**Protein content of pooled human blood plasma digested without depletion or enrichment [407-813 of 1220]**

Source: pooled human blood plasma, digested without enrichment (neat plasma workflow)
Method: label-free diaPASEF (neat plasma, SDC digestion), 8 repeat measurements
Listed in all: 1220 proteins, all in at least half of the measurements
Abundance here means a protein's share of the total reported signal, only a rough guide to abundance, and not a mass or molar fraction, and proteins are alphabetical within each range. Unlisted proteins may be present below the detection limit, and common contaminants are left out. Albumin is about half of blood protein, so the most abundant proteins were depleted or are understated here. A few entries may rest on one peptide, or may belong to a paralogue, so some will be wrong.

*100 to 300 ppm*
ADA2 (Adenosine deaminase 2) [Q9NZK5]; ADAMTSL4 (ADAMTS-like protein 4) [Q6UY14]; AFAP1 (Actin filament-associated protein 1) [Q8N556]; ALG10 (Dol-P-Glc:Glc(2)Man(9)GlcNAc(2)-PP-Dol alpha-1,2-glucosyltransferase) [Q5BKT4]; APRT (Adenine phosphoribosyltransferase) [P07741]; CA2 (Carbonic anhydrase 2) [P00918]; COL6A3 (Collagen alpha-3(VI) chain) [P12111]; CRYZ (Quinone oxidoreductase) [Q08257]; DSTN (Destrin) [P60981]; ENPP2 (Autotaxin) [Q13822]; F7 (Coagulation factor VII) [P08709]; FILIP1L (Filamin A-interacting protein 1-like) [Q4L180]; GP5 (Platelet glycoprotein V) [P40197]; HBG2 (Hemoglobin subunit gamma-2) [P69892]; HFM1 (Probable ATP-dependent DNA helicase HFM1) [A2PYH4]; HSP90B1 (Endoplasmin) [P14625]; HSPA5 (Endoplasmic reticulum chaperone BiP) [P11021]; HSPG2 (Basement membrane-specific heparan sulfate proteoglycan core protein) [P98160]; IGFBP2 (Insulin-like growth factor-binding protein 2) [P18065]; IGFBP4 (Insulin-like growth factor-binding protein 4) [P22692]; IGKV1-16 (Immunoglobulin kappa variable 1-16) [P04430]; IGLV5-48 (Probable non-functional immunoglobulin lambda variable 5-48) [A0A075B6I7]; IGLV5-52 (Immunoglobulin lambda variable 5-52) [A0A0A0MRZ9]; INHBC (Inhibin beta C chain) [P55103]; ITGB3 (Integrin beta-3) [P05106]; KTN1 (Kinectin) [Q86UP2]; MGP (Matrix Gla protein) [P08493]; MINPP1 (Multiple inositol polyphosphate phosphatase 1) [Q9UNW1].
NRP1 (Neuropilin-1) [O14786]; PARK7 (Parkinson disease protein 7) [Q99497]; PARVB (Beta-parvin) [Q9HBI1]; PDLIM1 (PDZ and LIM domain protein 1) [O00151]; PIGR (Polymeric immunoglobulin receptor) [P01833]; PLEC (Plectin) [Q15149]; PNP (Purine nucleoside phosphorylase) [P00491]; PPIB (Peptidyl-prolyl cis-trans isomerase B) [P23284]; RNASE4 (Ribonuclease 4) [P34096]; S100A6 (Protein S100-A6) [P06703]; SERPINA11 (Serpin A11) [Q86U17]; SLC4A1 (Band 3 anion transport protein) [P02730]; SPARCL1 (SPARC-like protein 1) [Q14515]; TPI1 (Triosephosphate isomerase) [P60174]; TTLL5 (Tubulin polyglutamylase TTLL5) [Q6EMB2]; TUBB (Tubulin beta chain) [P07437]; WDR1 (WD repeat-containing protein 1) [O75083]; YKT6 (Synaptobrevin homolog YKT6) [O15498]; YTHDC2 (3'-5' RNA helicase YTHDC2) [Q9H6S0].

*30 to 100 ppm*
ABCA1 (Phospholipid-transporting ATPase ABCA1) [O95477]; ABI3BP (Target of Nesh-SH3) [Q7Z7G0]; ABRACL (Costars family protein ABRACL) [Q9P1F3]; ACTR2 (Actin-related protein 2) [P61160]; ACTR3 (Actin-related protein 3) [P61158]; ADAM10 (Disintegrin and metalloproteinase domain-containing protein 10) [O14672]; ADAMTS7 (A disintegrin and metalloproteinase with thrombospondin motifs 7) [Q9UKP4]; ADAMTSL2 (ADAMTS-like protein 2) [Q86TH1]; ADGRG6 (Adhesion G-protein coupled receptor G6) [Q86SQ4]; AKAP12 (A-kinase anchor protein 12) [Q02952]; ALOX12 (Polyunsaturated fatty acid lipoxygenase ALOX12) [P18054]; ANGPTL3 (Angiopoietin-related protein 3) [Q9Y5C1]; ANGPTL6 (Angiopoietin-related protein 6) [Q8NI99].
ANPEP (Aminopeptidase N) [P15144]; ANTXR1 (Anthrax toxin receptor 1) [Q9H6X2]; ANTXR2 (Anthrax toxin receptor 2) [P58335]; ANXA7 (Annexin A7) [P20073]; AOC3 (Amine oxidase [copper-containing] 3) [Q16853]; APOA5 (Apolipoprotein A-V) [Q6Q788]; APP (Amyloid-beta precursor protein) [P05067]; ARHGAP1 (Rho GTPase-activating protein 1) [Q07960]; ARHGAP4 (Rho GTPase-activating protein 4) [P98171]; ARHGDIA (Rho GDP-dissociation inhibitor 1) [P52565]; ARHGDIB (Rho GDP-dissociation inhibitor 2) [P52566]; ARPC1B (Actin-related protein 2/3 complex subunit 1B) [O15143]; ARPC2 (Actin-related protein 2/3 complex subunit 2) [O15144].
ARPC3 (Actin-related protein 2/3 complex subunit 3) [O15145]; ARPC4 (Actin-related protein 2/3 complex subunit 4) [P59998]; ARPC5 (Actin-related protein 2/3 complex subunit 5) [O15511]; ASGR2 (Asialoglycoprotein receptor 2) [P07307]; ATP10A (Phospholipid-transporting ATPase VA) [O60312]; ATP6V1A (V-type proton ATPase catalytic subunit A) [P38606]; B3GNT2 (N-acetyllactosaminide beta-1,3-N-acetylglucosaminyltransferase 2) [Q9NY97]; B4GALT1 (Beta-1,4-galactosyltransferase 1) [P15291]; BASP1 (Brain acid soluble protein 1) [P80723]; BIN2 (Bridging integrator 2) [Q9UBW5]; BLMH (Bleomycin hydrolase) [Q13867]; BLVRB (Flavin reductase (NADPH)) [P30043]; BPIFB1 (BPI fold-containing family B member 1) [Q8TDL5].
BST1 (ADP-ribosyl cyclase/cyclic ADP-ribose hydrolase 2) [Q10588]; BTK (Tyrosine-protein kinase BTK) [Q06187]; C1QTNF3 (Complement C1q tumor necrosis factor-related protein 3) [Q9BXJ4]; CALD1 (Caldesmon) [Q05682]; CAPN1 (Calpain-1 catalytic subunit) [P07384]; CAPNS1 (Calpain small subunit 1) [P04632]; CAPZB (F-actin-capping protein subunit beta) [P47756]; CAT (Catalase) [P04040]; CBR1 (Carbonyl reductase [NADPH] 1) [P16152]; CCDC126 (Coiled-coil domain-containing protein 126) [Q96EE4]; CCL14 (C-C motif chemokine 14) [Q16627]; CCT4 (T-complex protein 1 subunit delta) [P50991]; CCT5 (T-complex protein 1 subunit epsilon) [P48643].
CCT8 (T-complex protein 1 subunit theta) [P50990]; CD109 (CD109 antigen) [Q6YHK3]; CD163 (Scavenger receptor cysteine-rich type 1 protein M130) [Q86VB7]; CD248 (Endosialin) [Q9HCU0]; CD36 (Platelet glycoprotein 4) [P16671]; CD55 (Complement decay-accelerating factor) [P08174]; CD59 (CD59 glycoprotein) [P13987]; CD93 (Complement component C1q receptor) [Q9NPY3]; CDC42 (Cell division control protein 42 homolog) [P60953]; CDH13 (Cadherin-13) [P55290]; CDH2 (Cadherin-2) [P19022]; CHI3L1 (Chitinase-3-like protein 1) [P36222]; CILP (Cartilage intermediate layer protein 1) [O75339].
CILP2 (Cartilage intermediate layer protein 2) [Q8IUL8]; CLIP1 (CAP-Gly domain-containing linker protein 1) [P30622]; CLTC (Clathrin heavy chain 1) [Q00610]; CMPK1 (UMP-CMP kinase) [P30085]; CNDP2 (Cytosolic non-specific dipeptidase) [Q96KP4]; CNN2 (Calponin-2) [Q99439]; CNTN1 (Contactin-1) [Q12860]; COL18A1 (Collagen alpha-1(XVIII) chain) [P39060]; COL1A1 (Collagen alpha-1(I) chain) [P02452]; COL1A2 (Collagen alpha-2(I) chain) [P08123]; COL20A1 (Collagen alpha-1(XX) chain) [Q9P218]; COL6A1 (Collagen alpha-1(VI) chain) [P12109]; COLEC10 (Collectin-10) [Q9Y6Z7].
COLEC11 (Collectin-11) [Q9BWP8]; COPS6 (COP9 signalosome complex subunit 6) [Q7L5N1]; CORO1B (Coronin-1B) [Q9BR76]; COTL1 (Coactosin-like protein) [Q14019]; CPLANE1 (Ciliogenesis and planar polarity effector 1) [Q9H799]; CPNE3 (Copine-3) [O75131]; CPQ (Carboxypeptidase Q) [Q9Y646]; CRHBP (Corticotropin-releasing factor-binding protein) [P24387]; CSRP1 (Cysteine and glycine-rich protein 1) [P21291]; CTBS (Di-N-acetylchitobiase) [Q01459]; CTRB2 (Chymotrypsinogen B2) [Q6GPI1]; CTSB (Cathepsin B) [P07858]; CTSD (Cathepsin D) [P07339].
CTTN (Src substrate cortactin) [Q14247]; CYFIP1 (Cytoplasmic FMR1-interacting protein 1) [Q7L576]; DAG1 (Dystroglycan 1) [Q14118]; DBH (Dopamine beta-hydroxylase) [P09172]; DDT (D-dopachrome decarboxylase) [P30046]; DEFA3 (Neutrophil defensin 3) [P59666]; DIAPH1 (Protein diaphanous homolog 1) [O60610]; DNM1L (Dynamin-1-like protein) [O00429]; DPEP2 (Dipeptidase 2) [Q9H4A9]; DSG2 (Desmoglein-2) [Q14126]; DSP (Desmoplakin) [P15924]; ECM2 (Extracellular matrix protein 2) [O94769]; EEF1A1 (Elongation factor 1-alpha 1) [P68104].
EEF1G (Elongation factor 1-gamma) [P26641]; EEF2 (Elongation factor 2) [P13639]; EFEMP2 (EGF-containing fibulin-like extracellular matrix protein 2) [O95967]; EHD3 (EH domain-containing protein 3) [Q9NZN3]; EIF2B3 (Translation initiation factor eIF2B subunit gamma) [Q9NR50]; EIF4A1 (Eukaryotic initiation factor 4A-I) [P60842]; EIF5A (Eukaryotic translation initiation factor 5A-1) [P63241]; ENDOV (Endonuclease V) [Q8N8Q3]; ENO2 (Gamma-enolase) [P09104]; ERAP1 (Endoplasmic reticulum aminopeptidase 1) [Q9NZ08]; ERP29 (Endoplasmic reticulum resident protein 29) [P30040]; ERP44 (Endoplasmic reticulum resident protein 44) [Q9BS26]; F8 (Coagulation factor VIII) [P00451].
FAM20C (Extracellular serine/threonine protein kinase FAM20C) [Q8IXL6]; FBLN5 (Fibulin-5) [Q9UBX5]; FBN1 (Fibrillin-1) [P35555]; FCGR1A/FCGR1BP (High affinity immunoglobulin gamma Fc receptor I) [P12314]; FCGR2A (Low affinity immunoglobulin gamma Fc region receptor II-a) [P12318]; FCGR3A (Low affinity immunoglobulin gamma Fc region receptor III-A) [P08637]; FCGR3B (Low affinity immunoglobulin gamma Fc region receptor III-B) [O75015]; FCN1 (Ficolin-1) [O00602]; FEN1 (Flap endonuclease 1) [P39748]; FGFR1 (Fibroblast growth factor receptor 1) [P11362]; FGL1 (Fibrinogen-like protein 1) [Q08830]; FGL2 (Fibroleukin) [Q14314]; FHL1 (Four and a half LIM domains protein 1) [Q13642].
FSTL1 (Follistatin-related protein 1) [Q12841]; FUCA1 (Tissue alpha-L-fucosidase) [P04066]; G6PD (Glucose-6-phosphate 1-dehydrogenase) [P11413]; GANAB (Neutral alpha-glucosidase AB) [Q14697]; GCC2 (GRIP and coiled-coil domain-containing protein 2) [Q8IWJ2]; GDI2 (Rab GDP dissociation inhibitor beta) [P50395]; GGH (Gamma-glutamyl hydrolase) [Q92820]; GLIPR2 (Golgi-associated plant pathogenesis-related protein 1) [Q9H4G4]; GNB1 (Guanine nucleotide-binding protein G(I)/G(S)/G(T) subunit beta-1) [P62873]; GOT2 (Aspartate aminotransferase, mitochondrial) [P00505]; GP1BB (Platelet glycoprotein Ib beta chain) [P13224]; GP9 (Platelet glycoprotein IX) [P14770]; GPI (Glucose-6-phosphate isomerase) [P06744].
GSS (Glutathione synthetase) [P48637]; GSTP1 (Glutathione S-transferase P) [P09211]; GUCY1B1 (Guanylate cyclase soluble subunit beta-1) [Q02153]; H2AC11/H2AC7/H2AC12/… (Histone H2A type 1) [P0C0S8]; HEG1 (Protein HEG homolog 1) [Q9ULI3]; HLA-A (HLA class I histocompatibility antigen, A alpha chain) [P04439]; HNRNPK (Heterogeneous nuclear ribonucleoprotein K) [P61978]; HPCAL1 (Hippocalcin-like protein 1) [P37235]; HSP90AA1 (Heat shock protein HSP 90-alpha) [P07900]; HSP90AB1 (Heat shock protein HSP 90-beta) [P08238]; HSPA1A (Heat shock 70 kDa protein 1A) [P0DMV8]; HSPD1 (60 kDa heat shock protein, mitochondrial) [P10809]; HSPE1 (10 kDa heat shock protein, mitochondrial) [P61604].
HYAL1 (Hyaluronidase-1) [Q12794]; HYOU1 (Hypoxia up-regulated protein 1) [Q9Y4L1]; ICAM1 (Intercellular adhesion molecule 1) [P05362]; ICAM2 (Intercellular adhesion molecule 2) [P13598]; ICAM3 (Intercellular adhesion molecule 3) [P32942]; ICOSLG (ICOS ligand) [O75144]; IDE (Insulin-degrading enzyme) [P14735]; IGF1 (Insulin-like growth factor 1) [P05019]; IGFBP5 (Insulin-like growth factor-binding protein 5) [P24593]; IGFBP7 (Insulin-like growth factor-binding protein 7) [Q16270]; IGHV3-16 (Probable non-functional immunoglobulin heavy variable 3-16) [A0A0C4DH30]; IGHV3-20 (Immunoglobulin heavy variable 3-20) [A0A0C4DH32]; IGHV7-4-1 (Immunoglobulin heavy variable 7-4-1) [A0A0J9YVY3].
IGKV1-27 (Immunoglobulin kappa variable 1-27) [A0A075B6S5]; IGKV1D-37 (Probable non-functional immunoglobulinn kappa variable 1D-37) [P0DSN7]; IGLV2-33 (Probable non-functional immunoglobulin lambda variable 2-33) [A0A075B6J2]; IGLV3-12 (Immunoglobulin lambda variable 3-12) [A0A075B6K2]; INF2 (Inverted formin-2) [Q27J81]; IQGAP2 (Ras GTPase-activating-like protein IQGAP2) [Q13576]; ISLR (Immunoglobulin superfamily containing leucine-rich repeat protein) [O14498]; ITGA2 (Integrin alpha-2) [P17301]; ITGA6 (Integrin alpha-6) [P23229]; ITGB1 (Integrin beta-1) [P05556]; ITLN1 (Intelectin-1) [Q8WWA0]; ITM2B (Integral membrane protein 2B) [Q9Y287]; KGD4 (Alpha-ketoglutarate dehydrogenase component 4) [P82909].
KRT8 (Keratin, type II cytoskeletal 8) [P05787]; LAMA2 (Laminin subunit alpha-2) [P24043]; LAMP1 (Lysosome-associated membrane glycoprotein 1) [P11279]; LASP1 (LIM and SH3 domain protein 1) [Q14847]; LCN2 (Neutrophil gelatinase-associated lipocalin) [P80188]; LGALS1 (Galectin-1) [P09382]; LGALS3 (Galectin-3) [P17931]; LGALSL (Galectin-related protein) [Q3ZCW2]; LILRA3 (Leukocyte immunoglobulin-like receptor subfamily A member 3) [Q8N6C8]; LMAN2 (Vesicular integral-membrane protein VIP36) [Q12907]; LRP1 (Prolow-density lipoprotein receptor-related protein 1) [Q07954]; LTBP1 (Latent-transforming growth factor beta-binding protein 1) [Q14766]; LTF (Lactotransferrin) [P02788].
LYPLA1 (Acyl-protein thioesterase 1) [O75608]; MADCAM1 (Mucosal addressin cell adhesion molecule 1) [Q13477]; MAN2A1 (Alpha-mannosidase 2) [Q16706]; MAPRE2 (Microtubule-associated protein RP/EB family member 2) [Q15555]; MARS1 (Methionine--tRNA ligase, cytoplasmic) [P56192]; MCAM (Cell surface glycoprotein MUC18) [P43121]; MDH1 (Malate dehydrogenase, cytoplasmic) [P40925]; MENT (Protein MENT) [Q9BUN1]; MFAP5 (Microfibrillar-associated protein 5) [Q13361]; MMP2 (72 kDa type IV collagenase) [P08253]; MMRN1 (Multimerin-1) [Q13201]; MMRN2 (Multimerin-2) [Q9H8L6]; MRC1 (Macrophage mannose receptor 1) [P22897].
MS4A14 (Membrane-spanning 4-domains subfamily A member 14) [Q96JA4]; MTMR10 (Myotubularin-related protein 10) [Q9NXD2]; MYL6 (Myosin light polypeptide 6) [P60660]; MYLK (Myosin light chain kinase, smooth muscle) [Q15746]; MYOC (Myocilin) [Q99972]; NAP1L1 (Nucleosome assembly protein 1-like 1) [P55209]; NCAM1 (Neural cell adhesion molecule 1) [P13591]; NEO1 (Neogenin) [Q92859]; NHERF1 (Na(+)/H(+) exchange regulatory cofactor NHE-RF1) [O14745]; NID1 (Nidogen-1) [P14543]; NME1 (Nucleoside diphosphate kinase A) [P15531]; NOTCH3 (Neurogenic locus notch homolog protein 3) [Q9UM47]; OAF (Out at first protein homolog) [Q86UD1].
OIT3 (Oncoprotein-induced transcript 3 protein) [Q8WWZ8]; OLFM1 (Noelin) [Q99784]; P4HB (Protein disulfide-isomerase) [P07237]; PAM (Peptidyl-glycine alpha-amidating monooxygenase) [P19021]; PARP1 (Poly [ADP-ribose] polymerase 1) [P09874]; PCBP1 (Poly(rC)-binding protein 1) [Q15365]; PDIA3 (Protein disulfide-isomerase A3) [P30101]; PDIA4 (Protein disulfide-isomerase A4) [P13667]; PDZK1IP1 (PDZK1-interacting protein 1) [Q13113]; PEBP1 (Phosphatidylethanolamine-binding protein 1) [P30086]; PEBP4 (Phosphatidylethanolamine-binding protein 4) [Q96S96]; PECAM1 (Platelet endothelial cell adhesion molecule) [P16284]; PEPD (Xaa-Pro dipeptidase) [P12955].
PFKL (ATP-dependent 6-phosphofructokinase, liver type) [P17858]; PFKP (ATP-dependent 6-phosphofructokinase, platelet type) [Q01813]; PGAM1 (Phosphoglycerate mutase 1) [P18669]; PGD (6-phosphogluconate dehydrogenase, decarboxylating) [P52209]; PGK1 (Phosphoglycerate kinase 1) [P00558]; PGM1 (Phosphoglucomutase-1) [P36871]; PIP4K2A (Phosphatidylinositol 5-phosphate 4-kinase type-2 alpha) [P48426]; PLA2G7 (Platelet-activating factor acetylhydrolase) [Q13093]; PLPPR4 (Phospholipid phosphatase-related protein type 4) [Q7Z2D5]; PLXNB2 (Plexin-B2) [O15031]; PODXL (Podocalyxin) [O00592]; PON3 (Serum paraoxonase/lactonase 3) [Q15166]; POSTN (Periostin) [Q15063].
POTEI (POTE ankyrin domain family member I) [P0CG38]; PPP1CA (Serine/threonine-protein phosphatase PP1-alpha catalytic subunit) [P62136]; PPP2R1A (Serine/threonine-protein phosphatase 2A 65 kDa regulatory subunit A alpha isoform) [P30153]; PRCP (Lysosomal Pro-X carboxypeptidase) [P42785]; PRG2 (Bone marrow proteoglycan) [P13727]; PRKACB (cAMP-dependent protein kinase catalytic subunit beta) [P22694]; PRKCB (Protein kinase C beta type) [P05771]; PRKCSH (Glucosidase 2 subunit beta) [P14314]; PSMA1 (Proteasome subunit alpha type-1) [P25786]; PSMA3 (Proteasome subunit alpha type-3) [P25788]; PSMB2 (Proteasome subunit beta type-2) [P49721]; PSME1 (Proteasome activator complex subunit 1) [Q06323]; PSTPIP2 (Proline-serine-threonine phosphatase-interacting protein 2) [Q9H939].
PTPN6 (Tyrosine-protein phosphatase non-receptor type 6) [P29350]; PTPRF (Receptor-type tyrosine-protein phosphatase F) [P10586]; PTPRG (Receptor-type tyrosine-protein phosphatase gamma) [P23470]; PTPRJ (Receptor-type tyrosine-protein phosphatase eta) [Q12913]; RAB10 (Ras-related protein Rab-10) [P61026]; RAB11B (Ras-related protein Rab-11B) [Q15907]; RAB1B (Ras-related protein Rab-1B) [Q9H0U4]; RAB27B (Ras-related protein Rab-27B) [O00194]; RAB33B (Ras-related protein Rab-33B) [Q9H082]; RAB6B (Ras-related protein Rab-6B) [Q9NRW1]; RAB8A (Ras-related protein Rab-8A) [P61006]; RABGGTA (Geranylgeranyl transferase type-2 subunit alpha) [Q92696]; RAC2 (Ras-related C3 botulinum toxin substrate 2) [P15153].
RALB (Ras-related protein Ral-B) [P11234]; RAN (GTP-binding nuclear protein Ran) [P62826]; RAP1GDS1 (Rap1 GTPase-GDP dissociation stimulator 1) [P52306]; RARRES2 (Retinoic acid receptor responder protein 2) [Q99969]; RASSF5 (Ras association domain-containing protein 5) [Q8WWW0]; RBL2 (Retinoblastoma-like protein 2) [Q08999]; RELN (Reelin) [P78509]; RHOA (Transforming protein RhoA) [P61586]; RNH1 (Ribonuclease inhibitor) [P13489]; ROBO4 (Roundabout homolog 4) [Q8WZ75]; S100A8 (Protein S100-A8) [P05109]; SAE1 (SUMO-activating enzyme subunit 1) [Q9UBE0]; SAMD14 (Sterile alpha motif domain-containing protein 14) [Q8IZD0].
SAR1A (Small COPII coat GTPase SAR1A) [Q9NR31]; SCGB1A1 (Uteroglobin) [P11684]; SCGB3A1 (Secretoglobin family 3A member 1) [Q96QR1]; SELENBP1 (Methanethiol oxidase) [Q13228]; SEMA4B (Semaphorin-4B) [Q9NPR2]; SEPTIN7 (Septin-7) [Q16181]; SERPINB6 (Serpin B6) [P35237]; SFTPB (Pulmonary surfactant-associated protein B) [P07988]; SH3BGRL2 (SH3 domain-binding glutamic acid-rich-like protein 2) [Q9UJC5]; SLC2A3 (Solute carrier family 2, facilitated glucose transporter member 3) [P11169]; SLC3A2 (Amino acid transporter heavy chain SLC3A2) [P08195]; SMC1A (Structural maintenance of chromosomes protein 1A) [Q14683]; SMG5 (Nonsense-mediated mRNA decay factor SMG5) [Q9UPR3].
SMG8 (Nonsense-mediated mRNA decay factor SMG8) [Q8ND04]; SND1 (Staphylococcal nuclease domain-containing protein 1) [Q7KZF4]; SNED1 (Sushi, nidogen and EGF-like domain-containing protein 1) [Q8TER0]; SOD1 (Superoxide dismutase [Cu-Zn]) [P00441]; SOD3 (Extracellular superoxide dismutase [Cu-Zn]) [P08294]; SPARC (SPARC) [P09486]; SPTA1 (Spectrin alpha chain, erythrocytic 1) [P02549]; SPTB (Spectrin beta chain, erythrocytic) [P11277]; SRC (Proto-oncogene tyrosine-protein kinase Src) [P12931]; SSC5D (Soluble scavenger receptor cysteine-rich domain-containing protein SSC5D) [A1L4H1]; ST3GAL4 (CMP-N-acetylneuraminate-beta-galactosamide-alpha-2,3-sialyltransferase 4) [Q11206]; STOM (Stomatin) [P27105]; STXBP5 (Syntaxin-binding protein 5) [Q5T5C0].
SULT1A3/SULT1A4 (Sulfotransferase 1A3) [P0DMM9]; SYNM (Synemin) [O15061]; SYTL4 (Synaptotagmin-like protein 4) [Q96C24]; TACC2 (Transforming acidic coiled-coil-containing protein 2) [O95359]; TALDO1 (Transaldolase) [P37837]; TAX1BP1 (Tax1-binding protein 1) [Q86VP1]; TCN2 (Transcobalamin-2) [P20062]; TFPI (Tissue factor pathway inhibitor) [P10646]; TIE1 (Tyrosine-protein kinase receptor Tie-1) [P35590]; TIMP1 (Metalloproteinase inhibitor 1) [P01033]; TIMP2 (Metalloproteinase inhibitor 2) [P16035]; TKT (Transketolase) [P29401]; TM9SF1 (Transmembrane 9 superfamily member 1) [O15321].
TNC (Tenascin) [P24821]; TREML1 (Trem-like transcript 1 protein) [Q86YW5]; TSKU (Tsukushi) [Q8WUA8]; TUBB4B (Tubulin beta-4B chain) [P68371]; UBE2N (Ubiquitin-conjugating enzyme E2 N) [P61088]; UGP2 (UTP--glucose-1-phosphate uridylyltransferase) [Q16851]; UROD (Uroporphyrinogen decarboxylase) [P06132]; USP14 (Ubiquitin carboxyl-terminal hydrolase 14) [P54578]; UVRAG (UV radiation resistance-associated gene protein) [Q9P2Y5]; VASP (Vasodilator-stimulated phosphoprotein) [P50552]; VCAM1 (Vascular cell adhesion protein 1) [P19320]; VCP (Transitional endoplasmic reticulum ATPase) [P55072]; VNN1 (Pantetheinase) [O95497].
WDR44 (WD repeat-containing protein 44) [Q5JSH3]; YWHAB (14-3-3 protein beta/alpha) [P31946]; YWHAE (14-3-3 protein epsilon) [P62258]; YWHAG (14-3-3 protein gamma) [P61981]; YWHAH (14-3-3 protein eta) [Q04917]; ZNF445 (Zinc finger protein 445) [P59923].

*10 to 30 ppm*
ALCAM (CD166 antigen) [Q13740]; B4GAT1 (Beta-1,4-glucuronyltransferase 1) [O43505]; CAPZA1 (F-actin-capping protein subunit alpha-1) [P52907]; CCN2 (CCN family member 2) [P29279]; CLSTN1 (Calsyntenin-1) [O94985]; GLO1 (Lactoylglutathione lyase) [Q04760]; H4C1 (Histone H4) [P62805]; IL6ST (Interleukin-6 receptor subunit beta) [P40189]; MARCO (Macrophage receptor MARCO) [Q9UEW3]; MPIG6B (Megakaryocyte and platelet inhibitory receptor G6b) [O95866]; NRP2 (Neuropilin-2) [O60462]; NT5C3B (Isoform of Q969T7, 7-methylguanosine phosphate-specific 5'-nucleotidase) [C9IZA4]; PAFAH1B2 (Platelet-activating factor acetylhydrolase IB subunit alpha2) [P68402]; TRPS1 (Zinc finger transcription factor Trps1) [Q9UHF7]; UBA7 (Ubiquitin-like modifier-activating enzyme 7) [P41226]; UBE2L3 (Ubiquitin-conjugating enzyme E2 L3) [P68036].